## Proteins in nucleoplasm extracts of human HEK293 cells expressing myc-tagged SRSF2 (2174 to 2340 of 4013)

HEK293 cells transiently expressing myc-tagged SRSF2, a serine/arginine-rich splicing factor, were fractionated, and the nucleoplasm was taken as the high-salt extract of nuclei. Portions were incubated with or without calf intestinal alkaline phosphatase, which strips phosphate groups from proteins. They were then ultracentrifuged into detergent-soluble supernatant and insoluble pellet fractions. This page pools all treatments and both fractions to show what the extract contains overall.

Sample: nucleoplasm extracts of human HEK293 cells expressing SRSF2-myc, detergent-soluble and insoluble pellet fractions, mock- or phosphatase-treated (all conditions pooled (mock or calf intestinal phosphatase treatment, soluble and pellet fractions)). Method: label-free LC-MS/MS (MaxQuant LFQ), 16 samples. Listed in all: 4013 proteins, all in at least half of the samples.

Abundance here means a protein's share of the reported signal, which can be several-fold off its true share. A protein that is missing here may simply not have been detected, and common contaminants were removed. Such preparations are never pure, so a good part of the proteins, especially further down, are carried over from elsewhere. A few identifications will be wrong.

gene,protein_name,amount (ppm),seen_in,known_location
PPME1,Protein phosphatase methylesterase 1,59,16/16,
PTRHD1,Putative peptidyl-tRNA hydrolase PTRHD1,59,13/16,
NECAP2,Adaptin ear-binding coat-associated protein 2,59,12/16,cytoplasmic vesicle and clathrin-coated vesicle membrane
CMPK1,UMP-CMP kinase,59,11/16,nucleus and cytoplasm
SAP30,Histone deacetylase complex subunit SAP30,59,13/16,nucleus
ASCC2,Activating signal cointegrator 1 complex subunit 2,59,14/16,nucleus
PHC2,Polyhomeotic-like protein 2,59,13/16,nucleus
LLGL1,Lethal(2) giant larvae protein homolog 1,59,15/16,early endosome membrane and Golgi
ACAD9,"Complex I assembly factor ACAD9, mitochondrial",59,16/16,mitochondrion
RING1,E3 ubiquitin-protein ligase RING1,59,16/16,nucleus
MED8,Mediator of RNA polymerase II transcription subunit 8,59,16/16,nucleus
USP14,Ubiquitin carboxyl-terminal hydrolase 14,59,16/16,cytoplasm and cell membrane
NDUFS7,"NADH dehydrogenase [ubiquinone] iron-sulfur protein 7, mitochondrial",59,9/16,mitochondrion
PSAP,Prosaposin,59,16/16,lysosome and secreted
UTP18,U3 small nucleolar RNA-associated protein 18 homolog,59,11/16,nucleus and nucleolus
NDUFAF4,NADH dehydrogenase [ubiquinone] 1 alpha subcomplex assembly factor 4,59,16/16,mitochondrion and membrane
GEMIN4,Gem-associated protein 4,59,13/16,cytoplasm and nucleus
ATP1B3,Sodium/potassium-transporting ATPase subunit beta-3,59,13/16,apical cell membrane and basolateral cell membrane
ELMOD2,ELMO domain-containing protein 2,58,11/16,
RAB5A,Ras-related protein Rab-5A,58,12/16,cell membrane and early endosome membrane
COA3,"Cytochrome c oxidase assembly factor 3 homolog, mitochondrial",58,13/16,mitochondrion
ZNF598,E3 ubiquitin-protein ligase ZNF598,58,14/16,cytoplasm and cytosol
CHD1L,Chromodomain-helicase-DNA-binding protein 1-like,58,15/16,nucleus and chromosome
TLE3,Transducin-like enhancer protein 3,58,16/16,nucleus
FECH,"Ferrochelatase, mitochondrial",58,15/16,mitochondrion
SOD2,"Superoxide dismutase [Mn], mitochondrial",58,15/16,mitochondrion
TMED4,Transmembrane emp24 domain-containing protein 4,58,9/16,endoplasmic reticulum
RRAS2,Ras-related protein R-Ras2,58,16/16,cell membrane and Golgi
PRKAR1A,cAMP-dependent protein kinase type I-alpha regulatory subunit,58,16/16,cell membrane
PNISR,Arginine/serine-rich protein PNISR,58,14/16,nucleus
MOB1A/MOB1B,MOB kinase activator 1A,58,16/16,
PODXL,Podocalyxin,58,16/16,apical cell membrane and cell projection
PAIP1,Polyadenylate-binding protein-interacting protein 1,58,16/16,cytoplasm
SUZ12,Polycomb protein SUZ12,58,16/16,nucleus
MED20,Mediator of RNA polymerase II transcription subunit 20,58,16/16,nucleus
HM13,Signal peptide peptidase,58,9/16,endoplasmic reticulum and membrane
MPI,Mannose-6-phosphate isomerase,57,14/16,cytoplasm
GOLGA2,Golgin subfamily A member 2,57,16/16,Golgi and endoplasmic reticulum
NUCB1,Nucleobindin-1,57,14/16,Golgi and cytoplasm
TAF2,Transcription initiation factor TFIID subunit 2,57,15/16,nucleus
CADM1,Cell adhesion molecule 1,57,13/16,cell membrane and synapse
POLR2D,DNA-directed RNA polymerase II subunit RPB4,57,12/16,nucleus
SLC35A4,SLC35A4 upstream open reading frame protein,57,16/16,mitochondrion
FANCI,Fanconi anemia group I protein,57,16/16,nucleus and cytoplasm
DDX49,Probable ATP-dependent RNA helicase DDX49,57,16/16,nucleus and nucleolus
MEAK7,MTOR-associated protein MEAK7,57,12/16,membrane and cytoplasm
GNPDA1,Glucosamine-6-phosphate deaminase 1,57,14/16,cytoplasm
EIF2AK2,"Interferon-induced, double-stranded RNA-activated protein kinase",57,12/16,cytoplasm and nucleus
MRPS5,Small ribosomal subunit protein uS5m,57,15/16,mitochondrion
DDT/DDTL,D-dopachrome decarboxylase,57,14/16,cytoplasm
PPP1R13B,Apoptosis-stimulating of p53 protein 1,57,16/16,cytoplasm and nucleus
PPIL3,Peptidyl-prolyl cis-trans isomerase-like 3,57,16/16,
ACTR10,Actin-related protein 10,57,15/16,cytoplasm and cytoskeleton
NELFCD,Negative elongation factor C/D,57,16/16,nucleus
POP1,Ribonucleases P/MRP protein subunit POP1,57,15/16,nucleus and nucleolus
ATP2B1,Plasma membrane calcium-transporting ATPase 1,57,15/16,cell membrane and basolateral cell membrane
NLN,"Neurolysin, mitochondrial",57,14/16,mitochondrion and cytoplasm
ADPGK,ADP-dependent glucokinase,57,16/16,secreted
MAP1S,Microtubule-associated protein 1S,57,12/16,nucleus and cytoplasm
MRPS24,Small ribosomal subunit protein uS3m,57,9/16,mitochondrion
TOP3A,DNA topoisomerase 3-alpha,57,16/16,mitochondrion
AASDHPPT,L-aminoadipate-semialdehyde dehydrogenase-phosphopantetheinyl transferase,57,9/16,cytoplasm and cytosol
PEA15,Astrocytic phosphoprotein PEA-15,56,10/16,cytoplasm
L2HGDH,"L-2-hydroxyglutarate dehydrogenase, mitochondrial",56,12/16,mitochondrion
LSG1,Large subunit GTPase 1 homolog,56,14/16,cytoplasm and endoplasmic reticulum
ZC3H13,Zinc finger CCCH domain-containing protein 13,56,16/16,nucleus and nucleoplasm
ANXA11,Annexin A11,56,13/16,cytoplasm and melanosome
FAM169A,Soluble lamin-associated protein of 75 kDa,56,9/16,nucleus
AP1M1,AP-1 complex subunit mu-1,56,14/16,Golgi and cytoplasmic vesicle
NIT2,Omega-amidase NIT2,56,10/16,cytoplasm
HOMEZ,Homeobox and leucine zipper protein Homez,56,15/16,nucleus
ATP6V0A2,V-type proton ATPase 116 kDa subunit a 2,56,11/16,cell membrane and endosome membrane
MRPL40,Large ribosomal subunit protein mL40,56,16/16,mitochondrion
PPP1R7,Protein phosphatase 1 regulatory subunit 7,56,16/16,nucleus
YBEY,Endoribonuclease YbeY,56,13/16,nucleus
EPB41L3,Band 4.1-like protein 3,56,16/16,cytoplasm and cytoskeleton
GOT1,"Aspartate aminotransferase, cytoplasmic",56,13/16,cytoplasm
CUL4B,Cullin-4B,56,16/16,cytoplasm and nucleus
THUMPD1,THUMP domain-containing protein 1,56,14/16,
EMC4,ER membrane protein complex subunit 4,56,8/16,endoplasmic reticulum
RAP2C,Ras-related protein Rap-2c,56,15/16,cytoplasm and recycling endosome membrane
GUK1,Guanylate kinase,56,10/16,photoreceptor inner segment and cytoplasm
NOL7,U3 small nucleolar RNA-associated protein NOL7,56,16/16,nucleus and nucleolus
CHMP1A,Charged multivesicular body protein 1a,56,13/16,cytoplasm and endosome membrane
SMG1,Serine/threonine-protein kinase SMG1,56,13/16,nucleus and cytoplasm
NIT1,Deaminated glutathione amidase,55,9/16,mitochondrion and cytoplasm
MAP2K1,Dual specificity mitogen-activated protein kinase kinase 1,55,16/16,cytoplasm and cytoskeleton
ZMYND8,MYND-type zinc finger-containing chromatin reader ZMYND8,55,14/16,nucleus and chromosome
MSI1,RNA-binding protein Musashi homolog 1,55,9/16,cytoplasm and nucleus
CD2AP,CD2-associated protein,55,15/16,cytoplasm and cytoskeleton
TMF1,TATA element modulatory factor,55,16/16,cytoplasm and nucleus
AKAP8L,A-kinase anchor protein 8-like,55,10/16,nucleus and pml body
PRRC2B,Protein PRRC2B,55,16/16,
MRPL3,Large ribosomal subunit protein uL3m,55,9/16,mitochondrion
BABAM2,BRISC and BRCA1-A complex member 2,55,16/16,cytoplasm and nucleus
TPP1,Tripeptidyl-peptidase 1,55,12/16,lysosome and melanosome
FAM120A,Constitutive coactivator of PPAR-gamma-like protein 1,55,11/16,cytoplasm and cell membrane
GABPA,GA-binding protein alpha chain,55,14/16,nucleus
RNF169,E3 ubiquitin-protein ligase RNF169,55,15/16,chromosome and nucleus
OBSCN,Obscurin,55,13/16,cytoplasm and myofibril
PPFIBP1,Liprin-beta-1,55,16/16,cytoplasm and cell cortex
ORC3,Origin recognition complex subunit 3,55,16/16,nucleus and chromosome
NHEJ1,Non-homologous end-joining factor 1,55,15/16,nucleus and chromosome
TMX2,Thioredoxin-related transmembrane protein 2,55,9/16,endoplasmic reticulum and mitochondrion
PTPRF,Receptor-type tyrosine-protein phosphatase F,55,15/16,membrane
DDX20,Probable ATP-dependent RNA helicase DDX20,55,10/16,cytoplasm and nucleus
UBN2,Ubinuclein-2,54,16/16,
TMX3,Protein disulfide-isomerase TMX3,54,16/16,endoplasmic reticulum
RABGAP1,Rab GTPase-activating protein 1,54,15/16,cytoplasm and cytosol
POLD3,DNA polymerase delta subunit 3,54,14/16,cytoplasm and nucleus
PGLS,6-phosphogluconolactonase,54,9/16,cytoplasm
UCHL5,Ubiquitin carboxyl-terminal hydrolase isozyme L5,54,16/16,cytoplasm and nucleus
Kinetochore,Kinetochore protein Spc24,54,16/16,
SUMF2,Inactive C-alpha-formylglycine-generating enzyme 2,54,14/16,endoplasmic reticulum
UMPS,Uridine 5'-monophosphate synthase,54,16/16,
PRDM15,PR domain zinc finger protein 15,54,16/16,nucleus
CBS,Cystathionine beta-synthase,54,16/16,cytoplasm and nucleus
STAU1,Double-stranded RNA-binding protein Staufen homolog 1,54,14/16,cytoplasm and rough endoplasmic reticulum
TRA2B,Transformer-2 protein homolog beta,54,8/16,nucleus
MAP1B,Microtubule-associated protein 1B,54,16/16,cytoplasm and cytoskeleton
CDC40,Pre-mRNA-processing factor 17,54,14/16,nucleus
TMUB1,Transmembrane and ubiquitin-like domain-containing protein 1,54,8/16,membrane and postsynaptic cell membrane
SEC24C,Protein transport protein Sec24C,54,16/16,cytoplasmic vesicle and copii-coated vesicle membrane
ALG6,"Dolichyl pyrophosphate Man9GlcNAc2 alpha-1,3-glucosyltransferase",54,9/16,endoplasmic reticulum
MYG1,MYG1 exonuclease,54,14/16,nucleus and nucleoplasm
LACTB,"Serine beta-lactamase-like protein LACTB, mitochondrial",54,14/16,mitochondrion
TOMM22,Mitochondrial import receptor subunit TOM22 homolog,54,11/16,mitochondrion
DNAJB12,DnaJ homolog subfamily B member 12,54,13/16,endoplasmic reticulum and nucleus
SEPHS1,"Selenide, water dikinase 1",53,13/16,cell membrane and nucleus
GMPR2,GMP reductase 2,53,13/16,
SUPT7L,STAGA complex 65 subunit gamma,53,14/16,nucleus
RPLP1,Large ribosomal subunit protein P1,53,13/16,
WDR45B,WD repeat domain phosphoinositide-interacting protein 3,53,9/16,preautophagosomal structure and lysosome
GALNT7,N-acetylgalactosaminyltransferase 7,53,14/16,Golgi
NDUFB10,NADH dehydrogenase [ubiquinone] 1 beta subcomplex subunit 10,53,9/16,mitochondrion
SFXN1,Sideroflexin-1,53,9/16,mitochondrion
MED10,Mediator of RNA polymerase II transcription subunit 10,53,16/16,nucleus
NT5DC3,5'-nucleotidase domain-containing protein 3,53,12/16,
INO80C,INO80 complex subunit C,53,16/16,nucleus
MED16,Mediator of RNA polymerase II transcription subunit 16,53,11/16,nucleus
CAT,Catalase,53,15/16,peroxisome
L3MBTL3,Lethal(3)malignant brain tumor-like protein 3,53,13/16,nucleus
FLOT1,Flotillin-1,53,10/16,cell membrane and endosome
HUWE1,E3 ubiquitin-protein ligase HUWE1,53,16/16,cytoplasm and nucleus
SRSF4,Serine/arginine-rich splicing factor 4,53,15/16,nucleus
SMC6,Structural maintenance of chromosomes protein 6,53,11/16,nucleus and chromosome
ALDH1L2,Mitochondrial 10-formyltetrahydrofolate dehydrogenase,53,16/16,mitochondrion
RPP25L,Ribonuclease P protein subunit p25-like protein,53,16/16,nucleus
DHX38,Pre-mRNA-splicing factor ATP-dependent RNA helicase PRP16,53,13/16,nucleus
PDPR,"Pyruvate dehydrogenase phosphatase regulatory subunit, mitochondrial",53,16/16,mitochondrion
CLASP1,CLIP-associating protein 1,53,16/16,cytoplasm and cytoskeleton
PGP,Glycerol-3-phosphate phosphatase,53,15/16,
MRPL9,Large ribosomal subunit protein bL9m,53,14/16,mitochondrion
UBAP2,Ubiquitin-associated protein 2,52,13/16,nucleus and chromosome
CCNA2,Cyclin-A2,52,16/16,nucleus and cytoplasm
OSTF1,Osteoclast-stimulating factor 1,52,11/16,cytoplasm
PCYOX1L,Prenylcysteine oxidase 1-like,52,16/16,secreted
PAPOLA,Poly(A) polymerase alpha,52,15/16,cytoplasm and nucleus
S100A11,Protein S100-A11,52,14/16,cytoplasm and nucleus
UFD1,Ubiquitin recognition factor in ER-associated degradation protein 1,52,16/16,nucleus and cytoplasm
ELOF1,Transcription elongation factor 1 homolog,52,12/16,nucleus and chromosome
HSPA14,Heat shock 70 kDa protein 14,52,16/16,cytoplasm and cytosol
LRRFIP2,Leucine-rich repeat flightless-interacting protein 2,52,14/16,
ACADVL,"Very long-chain specific acyl-CoA dehydrogenase, mitochondrial",52,16/16,mitochondrion
MECP2,Methyl-CpG-binding protein 2,52,15/16,nucleus
RPUSD3,Mitochondrial mRNA pseudouridine synthase RPUSD3,52,14/16,mitochondrion
MED23,Mediator of RNA polymerase II transcription subunit 23,52,12/16,nucleus